**Secreted proteins in serum-free conditioned medium of human HPDE H6c7 pancreatic duct cells (rows 1–255 of 510)**

H6c7 is an immortalized, non-cancerous line of human pancreatic duct epithelial cells. Pancreatic ductal adenocarcinoma usually carries an activating KRAS mutation and is surrounded by dense extracellular matrix. To see what the duct cells release, medium conditioned by confluent cultures for three days without serum was filtered, concentrated and analysed by mass spectrometry. Cultures with and without expression of oncogenic KRas G12V are pooled here.

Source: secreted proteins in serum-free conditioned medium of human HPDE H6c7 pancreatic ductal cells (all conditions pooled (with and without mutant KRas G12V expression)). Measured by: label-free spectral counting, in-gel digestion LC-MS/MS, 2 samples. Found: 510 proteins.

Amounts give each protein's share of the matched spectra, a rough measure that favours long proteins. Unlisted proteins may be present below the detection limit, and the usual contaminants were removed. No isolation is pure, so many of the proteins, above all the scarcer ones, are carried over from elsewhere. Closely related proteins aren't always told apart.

gene	protein_id	protein_name	share (%)	seen_in	usual_location
FN1	A0A024R462	Fibronectin 1, isoform CRA_n	3.4	2/2	
C3	P01024	Complement C3	2.1	2/2	secreted and cell surface
ENO1	P06733	Alpha-enolase	2	2/2	cytoplasm and cell membrane
LAMA3	Q16787	Laminin subunit alpha-3	1.8	2/2	secreted and extracellular space
THBS1	P07996	Thrombospondin-1	1.8	2/2	secreted and cell surface
ACTN1	P12814	Alpha-actinin-1	1.5	2/2	cytoplasm and cytoskeleton
LAMB3	Q13751	Laminin subunit beta-3	1.4	2/2	secreted and extracellular space
AGRN	O00468	Agrin	1.2	2/2	secreted and extracellular space
FLNA	P21333	Filamin-A	1.1	2/2	cytoplasm and cell cortex
LAMC2	Q13753	Laminin subunit gamma-2	0.99	2/2	secreted and extracellular space
GAPDH	P04406	Glyceraldehyde-3-phosphate dehydrogenase	0.97	2/2	cytoplasm and cytosol
LGALS3BP	Q08380	Galectin-3-binding protein	0.95	2/2	secreted and extracellular space
HSPA5	V9HWB4	78 kDa glucose-regulated protein	0.94	2/2	
CD109	Q6YHK3	CD109 antigen	0.89	2/2	cell membrane
ANXA2	P07355	Annexin A2	0.89	2/2	secreted and extracellular space
TGFBI	Q15582	Transforming growth factor-beta-induced protein ig-h3	0.85	2/2	secreted and extracellular space
CTSD	P07339	Cathepsin D	0.81	2/2	lysosome and melanosome
LDHA	P00338	L-lactate dehydrogenase A chain	0.81	2/2	cytoplasm
PKM	P14618	Pyruvate kinase PKM	0.81	2/2	cytoplasm and nucleus
MSN	P26038	Moesin	0.79	2/2	cell membrane and cytoplasm
LAMA5	O15230	Laminin subunit alpha-5	0.72	2/2	secreted and extracellular space
GPC1	P35052	Glypican-1	0.71	2/2	cell membrane and endosome
HSPA8	P11142	Heat shock cognate 71 kDa protein	0.7	2/2	cytoplasm and melanosome
ALDOA	P04075	Fructose-bisphosphate aldolase A	0.67	2/2	cytoplasm and myofibril
PTPRF	P10586	Receptor-type tyrosine-protein phosphatase F	0.64	2/2	membrane
PGK1	P00558	Phosphoglycerate kinase 1	0.64	2/2	cytoplasm and cytosol
HSPG2	A0A024RAB6	Heparan sulfate proteoglycan 2 (Perlecan), isoform CRA_b	0.64	2/2	
TPI1	P60174	Triosephosphate isomerase	0.6	2/2	cytoplasm
FASN	P49327	Fatty acid synthase	0.59	2/2	cytoplasm and melanosome
LDHB	P07195	L-lactate dehydrogenase B chain	0.59	2/2	cytoplasm and mitochondrion
ANXA1	P04083	Annexin A1	0.56	2/2	nucleus and cytoplasm
P4HB	P07237	Protein disulfide-isomerase	0.55	2/2	endoplasmic reticulum and melanosome
SERPINE1	P05121	Plasminogen activator inhibitor 1	0.55	2/2	secreted
VCP	P55072	Transitional endoplasmic reticulum ATPase	0.55	2/2	cytoplasm and cytosol
HSP90AB1	P08238	Heat shock protein HSP 90-beta	0.53	2/2	cytoplasm and melanosome
EFEMP1	Q12805	EGF-containing fibulin-like extracellular matrix protein 1	0.51	2/2	secreted and extracellular space
ANXA5	P08758	Annexin A5	0.51	2/2	
ACTB/ACTG1	P60709	Actin, cytoplasmic 1	0.51	2/2	cytoplasm and cytoskeleton
TKT	P29401	Transketolase	0.51	2/2	
GSTP1	P09211	Glutathione S-transferase P	0.5	2/2	cytoplasm and mitochondrion
HSP90B1	P14625	Endoplasmin	0.5	2/2	endoplasmic reticulum and sarcoplasmic reticulum lumen
HSP90AA1	P07900	Heat shock protein HSP 90-alpha	0.5	2/2	nucleus and cytoplasm
B2R7Y0	B2R7Y0	cDNA, FLJ93654, highly similar to Homo sapiens serpin peptidase inhibitor, clade B (ovalbumin), member 2 (SERPINB2), mRNA	0.49	2/2	
PLEC	Q15149	Plectin	0.49	2/2	cytoplasm and cytoskeleton
ACTN4	O43707	Alpha-actinin-4	0.49	2/2	nucleus and cytoplasm
CLSTN1	O94985	Calsyntenin-1	0.47	2/2	postsynaptic cell membrane and endoplasmic reticulum
MANBA	O00462	Beta-mannosidase	0.47	2/2	lysosome
YWHAZ	P63104	14-3-3 protein zeta/delta	0.47	2/2	cytoplasm and melanosome
HSPD1	P10809	60 kDa heat shock protein, mitochondrial	0.46	2/2	mitochondrion
PDIA3	P30101	Protein disulfide-isomerase A3	0.45	2/2	endoplasmic reticulum and melanosome
HSPA1A/HSPA1B	P0DMV8	Heat shock 70 kDa protein 1A	0.45	2/2	cytoplasm and nucleus
PCSK9	Q8NBP7	Proprotein convertase subtilisin/kexin type 9	0.45	2/2	cytoplasm and secreted
CLTC	Q00610	Clathrin heavy chain 1	0.43	2/2	cytoplasmic vesicle membrane and membrane
GDI2	P50395	Rab GDP dissociation inhibitor beta	0.43	2/2	cytoplasm and membrane
PLS3	P13797	Plastin-3	0.42	2/2	cytoplasm
LTA4H	P09960	Leukotriene A-4 hydrolase	0.42	2/2	cytoplasm
VCL	P18206	Vinculin	0.42	2/2	cell membrane and cell junction
NME1-NME2	Q32Q12	Nucleoside diphosphate kinase	0.41	2/2	
HEXB	P07686	Beta-hexosaminidase subunit beta	0.41	2/2	lysosome and cytoplasmic vesicle
THBS2	P35442	Thrombospondin-2	0.4	2/2	
CTSB	P07858	Cathepsin B	0.4	2/2	lysosome and melanosome
FLNB	O75369	Filamin-B	0.4	2/2	cytoplasm and cell cortex
CPA4	Q9UI42	Carboxypeptidase A4	0.39	2/2	secreted
FAT2	Q9NYQ8	Protocadherin Fat 2	0.38	2/2	cell membrane and cell junction
PXDN	Q92626	Peroxidasin homolog	0.37	2/2	secreted and extracellular space
NPEPPS	P55786	Puromycin-sensitive aminopeptidase	0.37	2/2	cytoplasm and cytosol
MDH2	P40926	Malate dehydrogenase, mitochondrial	0.37	2/2	mitochondrion
LAMC1	P11047	Laminin subunit gamma-1	0.37	2/2	secreted and extracellular space
IQGAP1	P46940	Ras GTPase-activating-like protein IQGAP1	0.36	2/2	cell membrane and nucleus
DDB1	Q16531	DNA damage-binding protein 1	0.36	2/2	cytoplasm and nucleus
SERPINB5	P36952	Serpin B5	0.36	2/2	secreted and extracellular space
QSOX1	O00391	Sulfhydryl oxidase 1	0.36	2/2	Golgi and secreted
MMP9	P14780	Matrix metalloproteinase-9	0.36	2/2	secreted and extracellular space
CTSV	O60911	Cathepsin L2	0.35	2/2	lysosome
GSS	P48637	Glutathione synthetase	0.35	2/2	
UBA1	P22314	Ubiquitin-like modifier-activating enzyme 1	0.34	2/2	cytoplasm and mitochondrion
COL7A1	Q02388	Collagen alpha-1(VII) chain	0.34	2/2	secreted and extracellular space
TPP1	O14773	Tripeptidyl-peptidase 1	0.34	2/2	lysosome and melanosome
PGAM1	P18669	Phosphoglycerate mutase 1	0.34	2/2	
SPARC	P09486	SPARC	0.33	2/2	secreted and extracellular space
GOT1	P17174	Aspartate aminotransferase, cytoplasmic	0.33	2/2	cytoplasm
PPIB	P23284	Peptidyl-prolyl cis-trans isomerase B	0.33	2/2	virion and endoplasmic reticulum
PYGL	P06737	Glycogen phosphorylase, liver form	0.33	2/2	cytoplasm and cytosol
SERPINB7	O75635	Serpin B7	0.32	2/2	cytoplasm
GOT2	P00505	Aspartate aminotransferase, mitochondrial	0.32	2/2	mitochondrion and cell membrane
LAMB1	P07942	Laminin subunit beta-1	0.32	2/2	secreted and extracellular space
YWHAE	P62258	14-3-3 protein epsilon	0.31	2/2	nucleus and cytoplasm
AHCY	P23526	Adenosylhomocysteinase	0.31	2/2	cytoplasm and melanosome
SFN	P31947	14-3-3 protein sigma	0.31	2/2	cytoplasm and nucleus
APP	P05067	Amyloid-beta precursor protein	0.29	2/2	cell membrane and membrane
ANXA3	P12429	Annexin A3	0.29	2/2	
NCL	P19338	Nucleolin	0.28	2/2	nucleus and nucleolus
PPIA	P62937	Peptidyl-prolyl cis-trans isomerase A	0.28	2/2	cytoplasm and secreted
H4C1	P62805	Histone H4	0.28	2/2	nucleus and chromosome
PSMB1	P20618	Proteasome subunit beta type-1	0.28	2/2	cytoplasm and nucleus
PSMB5	P28074	Proteasome subunit beta type-5	0.27	2/2	cytoplasm and nucleus
WDR1	O75083	WD repeat-containing protein 1	0.26	2/2	cytoplasm and cytoskeleton
IPO5	O00410	Importin-5	0.26	2/2	cytoplasm and nucleus
GAA	P10253	Lysosomal alpha-glucosidase	0.26	2/2	lysosome
EZR	P15311	Ezrin	0.26	2/2	apical cell membrane and cell projection
SPTAN1	Q13813	Spectrin alpha chain, non-erythrocytic 1	0.25	2/2	cytoplasm and cytoskeleton
PLOD1	Q02809	Procollagen-lysine,2-oxoglutarate 5-dioxygenase 1	0.25	2/2	rough endoplasmic reticulum membrane
EEF2	P13639	Elongation factor 2	0.25	2/2	cytoplasm and nucleus
FSCN1	Q16658	Fascin	0.24	2/2	cytoplasm and cytosol
EIF4A1	P60842	Eukaryotic initiation factor 4A-I	0.24	2/2	cytoplasm and perinuclear region
PSAP	P07602	Prosaposin	0.24	2/2	lysosome and secreted
GNPDA1	P46926	Glucosamine-6-phosphate deaminase 1	0.24	2/2	cytoplasm
GSN	P06396	Gelsolin	0.23	2/2	cytoplasm and cytoskeleton
GPI	P06744	Glucose-6-phosphate isomerase	0.23	1/2	cytoplasm and secreted
PSMB4	P28070	Proteasome subunit beta type-4	0.23	2/2	cytoplasm and nucleus
Q9BVJ8	Q9BVJ8	Beta-hexosaminidase	0.22	2/2	
KPNB1	Q14974	Importin subunit beta-1	0.22	2/2	cytoplasm and nucleus
PSMA5	P28066	Proteasome subunit alpha type-5	0.22	2/2	cytoplasm and nucleus
RNPEP	Q9H4A4	Aminopeptidase B	0.22	2/2	secreted
PNP	P00491	Purine nucleoside phosphorylase	0.22	2/2	cytoplasm
CALR	P27797	Calreticulin	0.22	2/2	endoplasmic reticulum and cytoplasm
PDIA4	P13667	Protein disulfide-isomerase A4	0.22	2/2	endoplasmic reticulum and melanosome
PFN1	P07737	Profilin-1	0.22	2/2	cytoplasm and cytoskeleton
FAT1	Q14517	Protocadherin Fat 1	0.22	2/2	cell membrane and nucleus
PSMA6	P60900	Proteasome subunit alpha type-6	0.21	2/2	cytoplasm and nucleus
TUBA1B	P68363	Tubulin alpha-1B chain	0.21	2/2	cytoplasm and cytoskeleton
APEH	P13798	Acylamino-acid-releasing enzyme	0.21	2/2	cytoplasm
DLD	P09622	Dihydrolipoyl dehydrogenase, mitochondrial	0.21	2/2	mitochondrion and nucleus
TIMP1	P01033	Metalloproteinase inhibitor 1	0.2	2/2	secreted
PSMA7	O14818	Proteasome subunit alpha type-7	0.2	2/2	cytoplasm and nucleus
EEF1A1/EEF1A1P5	P68104	Elongation factor 1-alpha 1	0.2	2/2	cytoplasm and nucleus
YWHAB	P31946	14-3-3 protein beta/alpha	0.2	2/2	cytoplasm and melanosome
TRAP1	Q12931	Heat shock protein 75 kDa, mitochondrial	0.2	2/2	mitochondrion
CNDP2	Q96KP4	Cytosolic non-specific dipeptidase	0.2	2/2	cytoplasm
PABPC1	P11940	Polyadenylate-binding protein 1	0.2	2/2	cytoplasm and stress granule
GGH	Q92820	Gamma-glutamyl hydrolase	0.19	2/2	secreted and extracellular space
BCAM	P50895	Basal cell adhesion molecule	0.19	2/2	cell membrane
GANAB	Q14697	Neutral alpha-glucosidase AB	0.19	2/2	endoplasmic reticulum and Golgi
A8K6Q8	A8K6Q8	cDNA FLJ75881, highly similar to Homo sapiens transferrin receptor (p90, CD71) (TFRC), mRNA	0.19	1/2	
GLB1	P16278	Beta-galactosidase	0.19	2/2	lysosome and cytoplasm
GDI1	P31150	Rab GDP dissociation inhibitor alpha	0.19	2/2	cytoplasm and Golgi
PLBD2	Q8NHP8	Putative phospholipase B-like 2	0.19	2/2	lysosome
APLP2	Q06481	Amyloid beta precursor like protein 2	0.19	2/2	cell membrane and nucleus
GRN	P28799	Progranulin	0.19	2/2	secreted and lysosome
IGFBP7	Q16270	Insulin-like growth factor-binding protein 7	0.18	2/2	secreted
CDH1	P12830	Cadherin-1	0.18	2/2	cell junction and adherens junction
CLIC1	O00299	Chloride intracellular channel protein 1	0.18	2/2	nucleus and cytoplasm
LGMN	Q99538	Legumain	0.18	2/2	lysosome
CAND1	Q86VP6	Cullin-associated NEDD8-dissociated protein 1	0.18	2/2	cytoplasm and nucleus
CTSZ	Q9UBR2	Cathepsin Z	0.17	2/2	lysosome
PREP	P48147	Prolyl endopeptidase	0.17	2/2	cytoplasm
CKB	P12277	Creatine kinase B-type	0.17	2/2	cytoplasm and cytosol
B4DJQ8	B4DJQ8	cDNA FLJ55694, highly similar to Dipeptidyl-peptidase 1 (EC 3.4.14.1)	0.17	2/2	
B4DVJ0	B4DVJ0	Glucose-6-phosphate isomerase	0.17	1/2	
PSMA1	P25786	Proteasome subunit alpha type-1	0.17	2/2	cytoplasm and nucleus
ALDOC	P09972	Fructose-bisphosphate aldolase C	0.17	2/2	
TUBB	P07437	Tubulin beta chain	0.17	2/2	cytoplasm and cytoskeleton
WARS1	P23381	Tryptophan--tRNA ligase, cytoplasmic	0.17	2/2	cytoplasm
ANXA8L1	Q5VT79	Annexin A8-like protein 1	0.17	2/2	
DPP3	Q9NY33	Dipeptidyl peptidase 3	0.17	2/2	cytoplasm and cytosol
MAN2A1	Q16706	Alpha-mannosidase 2	0.17	2/2	Golgi
ACAT2	Q9BWD1	Acetyl-CoA acetyltransferase, cytosolic	0.17	2/2	cytoplasm and cytosol
HPRT1	P00492	Hypoxanthine-guanine phosphoribosyltransferase	0.17	2/2	cytoplasm
COL17A1	Q9UMD9	Collagen alpha-1(XVII) chain	0.17	2/2	cell junction and hemidesmosome
PGD	P52209	6-phosphogluconate dehydrogenase, decarboxylating	0.17	2/2	cytoplasm
GAS6	Q14393	Growth arrest-specific protein 6	0.17	2/2	secreted
PRDX1	Q06830	Peroxiredoxin-1	0.16	2/2	cytoplasm and melanosome
GLUD1	P00367	Glutamate dehydrogenase 1, mitochondrial	0.16	2/2	mitochondrion and endoplasmic reticulum
CANT1	Q8WVQ1	Soluble calcium-activated nucleotidase 1	0.16	2/2	endoplasmic reticulum and Golgi
SERPINB6	P35237	Serpin B6	0.16	2/2	cytoplasm
IDH1	O75874	Isocitrate dehydrogenase [NADP] cytoplasmic	0.16	2/2	cytoplasm and cytosol
DSP	P15924	Desmoplakin	0.16	2/2	cell junction and desmosome
EEF1G	P26641	Elongation factor 1-gamma	0.16	2/2	
FH	P07954	Fumarate hydratase, mitochondrial	0.15	2/2	mitochondrion and cytoplasm
LMNA	P02545	Prelamin-A/C	0.15	2/2	nucleus and nucleoplasm
H2AC4/H2AC6/H2AC25	P04908	Histone H2A type 1-B/E	0.15	2/2	nucleus and chromosome
PSMA2	P25787	Proteasome subunit alpha type-2	0.15	2/2	cytoplasm and nucleus
PSMA3	P25788	Proteasome subunit alpha type-3	0.15	2/2	cytoplasm and nucleus
PSAT1	Q9Y617	Phosphoserine aminotransferase	0.15	2/2	
ANXA8	P13928	Annexin A8	0.15	1/2	
TALDO1	P37837	Transaldolase	0.14	2/2	nucleus and cytoplasm
PGM2	Q96G03	Phosphopentomutase	0.14	2/2	cytoplasm and cytosol
MET	P08581	Hepatocyte growth factor receptor	0.14	2/2	membrane and secreted
NAMPT	P43490	Nicotinamide phosphoribosyltransferase	0.14	2/2	nucleus and cytoplasm
MAN2B1	O00754	Lysosomal alpha-mannosidase	0.14	2/2	lysosome
ILF2	Q12905	Interleukin enhancer-binding factor 2	0.14	2/2	nucleus and nucleolus
PLTP	P55058	Phospholipid transfer protein	0.14	2/2	secreted and nucleus
ECM1	Q16610	Extracellular matrix protein 1	0.14	2/2	secreted and extracellular space
PDIA6	Q15084	Protein disulfide-isomerase A6	0.14	2/2	endoplasmic reticulum and cell membrane
GGCT	O75223	Gamma-glutamylcyclotransferase	0.14	2/2	
CPE	P16870	Carboxypeptidase E	0.14	2/2	cytoplasmic vesicle and secretory vesicle
FST	P19883	Follistatin	0.14	2/2	secreted and nucleus
PGM1	P36871	Phosphoglucomutase-1	0.14	2/2	cytoplasm
FBLN2	P98095	Fibulin-2	0.14	2/2	secreted and extracellular space
PPT1	P50897	Palmitoyl-protein thioesterase 1	0.14	2/2	lysosome and secreted
GNS	P15586	N-acetylglucosamine-6-sulfatase	0.13	2/2	lysosome
PCNA	P12004	Proliferating cell nuclear antigen	0.13	2/2	nucleus
ATP5F1B	P06576	ATP synthase F(1) complex subunit beta, mitochondrial	0.13	2/2	mitochondrion
MYH9	P35579	Myosin-9	0.13	2/2	cytoplasm and cytoskeleton
UGP2	Q16851	UTP--glucose-1-phosphate uridylyltransferase	0.13	2/2	cytoplasm
PTPRK	Q15262	Receptor-type tyrosine-protein phosphatase kappa	0.13	2/2	cell junction and adherens junction
TXNRD1	E9PIR7	Thioredoxin reductase 1	0.13	2/2	
DDX39B	Q13838	Spliceosome RNA helicase DDX39B	0.13	2/2	nucleus and cytoplasm
CLSTN3	Q9BQT9	Calsyntenin-3	0.13	2/2	postsynaptic cell membrane and endoplasmic reticulum
NAGLU	P54802	Alpha-N-acetylglucosaminidase	0.13	2/2	lysosome
MDH1	P40925	Malate dehydrogenase, cytoplasmic	0.13	2/2	cytoplasm and cytosol
ACLY	P53396	ATP-citrate synthase	0.13	2/2	cytoplasm and cytosol
GARS1	P41250	Glycine--tRNA ligase	0.13	2/2	cytoplasm and cell projection
PSMA4	P25789	Proteasome subunit alpha type-4	0.13	2/2	cytoplasm and nucleus
B4GALT1	P15291	Beta-1,4-galactosyltransferase 1	0.13	2/2	Golgi and cell membrane
PROS1	P07225	Vitamin K-dependent protein S	0.13	2/2	secreted
PARK7	Q99497	Parkinson disease protein 7	0.13	2/2	cell membrane and cytoplasm
CBR1	P16152	Carbonyl reductase [NADPH] 1	0.13	2/2	cytoplasm
PROCR	Q9UNN8	Endothelial protein C receptor	0.12	2/2	membrane
CLU	P10909	Clusterin	0.12	2/2	secreted and cytoplasm
UGGT1	Q9NYU2	UDP-glucose:glycoprotein glucosyltransferase 1	0.12	2/2	endoplasmic reticulum
FUCA2	Q9BTY2	Plasma alpha-L-fucosidase	0.12	2/2	secreted
FDPS	P14324	Farnesyl pyrophosphate synthase	0.12	2/2	cytoplasm
MTAP	Q13126	S-methyl-5'-thioadenosine phosphorylase	0.12	2/2	cytoplasm and nucleus
RO60	P10155	RNA-binding protein RO60	0.12	2/2	cytoplasm
GM2A	P17900	Ganglioside GM2 activator	0.12	2/2	lysosome
HDGF	P51858	Hepatoma-derived growth factor	0.12	2/2	nucleus and cytoplasm
ATRN	O75882	Attractin	0.12	2/2	cell membrane and secreted
YWHAQ	P27348	14-3-3 protein theta	0.12	2/2	cytoplasm
NIF3L1	Q9GZT8	NIF3-like protein 1	0.12	2/2	cytoplasm and nucleus
B2RDW1	B2RDW1	cDNA FLJ75516, highly similar to Xenopus tropicalis ubiquitin C, mRNA	0.12	2/2	
PRDX6	P30041	Peroxiredoxin-6	0.12	2/2	cytoplasm and lysosome
FKBP4	Q02790	Peptidyl-prolyl cis-trans isomerase FKBP4	0.12	2/2	cytoplasm and cytosol
TSN	Q15631	Translin	0.12	2/2	cytoplasm and nucleus
IPO7	O95373	Importin-7	0.12	2/2	cytoplasm and nucleus
PPP2R1A	P30153	Serine/threonine-protein phosphatase 2A 65 kDa regulatory subunit A alpha isoform	0.11	2/2	cytoplasm and nucleus
YWHAH	Q04917	14-3-3 protein eta	0.11	2/2	
PTGFRN	Q9P2B2	Prostaglandin F2 receptor negative regulator	0.11	2/2	endoplasmic reticulum and Golgi
LCN2	P80188	Neutrophil gelatinase-associated lipocalin	0.11	2/2	secreted and cytoplasmic granule lumen
CTSL	P07711	Procathepsin L	0.11	2/2	lysosome and apical cell membrane
CAPG	P40121	Macrophage-capping protein	0.11	2/2	nucleus and cytoplasm
PA2G4	Q9UQ80	Proliferation-associated protein 2G4	0.11	2/2	cytoplasm and nucleus
CAPZA1	P52907	F-actin-capping protein subunit alpha-1	0.11	2/2	cytoplasm and cytoskeleton
RPLP0	P05388	Large ribosomal subunit protein uL10	0.11	2/2	nucleus and cytoplasm
DAG1	Q14118	Dystroglycan 1	0.11	2/2	secreted and extracellular space
AARS1	P49588	Alanine--tRNA ligase, cytoplasmic	0.11	2/2	cytoplasm and nucleus
EGFR	P00533	Epidermal growth factor receptor	0.11	2/2	cell membrane and endoplasmic reticulum
XYLT2	Q9H1B5	Xylosyltransferase 2	0.11	2/2	Golgi and secreted
G6PD	P11413	Glucose-6-phosphate 1-dehydrogenase	0.11	2/2	cytoplasm and cytosol
LAP3	P28838	Cytosol aminopeptidase	0.11	2/2	cytoplasm
OLA1	Q9NTK5	Obg-like ATPase 1	0.11	2/2	cytoplasm and nucleus
EIF6	P56537	Eukaryotic translation initiation factor 6	0.11	2/2	cytoplasm and nucleus
GSTO1	P78417	Glutathione S-transferase omega-1	0.11	2/2	cytoplasm and cytosol
FUCA1	P04066	Tissue alpha-L-fucosidase	0.11	2/2	lysosome
FGFBP1	Q14512	Fibroblast growth factor-binding protein 1	0.11	2/2	secreted and extracellular space
HSPA13	P48723	Heat shock 70 kDa protein 13	0.11	2/2	microsome and endoplasmic reticulum
GLRX3	O76003	Glutaredoxin-3	0.11	2/2	cytoplasm and cytosol
PEBP1	P30086	Phosphatidylethanolamine-binding protein 1	0.1	2/2	cytoplasm
SLC3A2	P08195	Amino acid transporter heavy chain SLC3A2	0.1	2/2	apical cell membrane and cell membrane
HSPA4	P34932	Heat shock 70 kDa protein 4	0.1	2/2	cytoplasm
CSE1L	P55060	Exportin-2	0.1	2/2	cytoplasm and nucleus
AKR1A1	P14550	Aldo-keto reductase family 1 member A1	0.1	2/2	cytoplasm and cytosol
PRCP	P42785	Lysosomal Pro-X carboxypeptidase	0.1	2/2	lysosome
XPO1	O14980	Exportin-1	0.1	2/2	cytoplasm and nucleus
B4DID6	B4DID6	cDNA FLJ52545, highly similar to Dickkopf-related protein 3	0.1	2/2	

Matrix proteins lead the list: fibronectin, thrombospondin-1, agrin, perlecan and TGFBI, along with the three chains of laminin-332 (LAMA3, LAMB3, LAMC2), a basement-membrane laminin typical of epithelial cells. Cytosolic glycolytic enzymes, chaperones and cytoskeletal proteins also rank high, so part of the signal probably comes from proteins released by damaged or dying cells or in vesicles rather than by classical secretion. Values are each protein's share of all spectral counts in the pooled sample, not absolute amounts.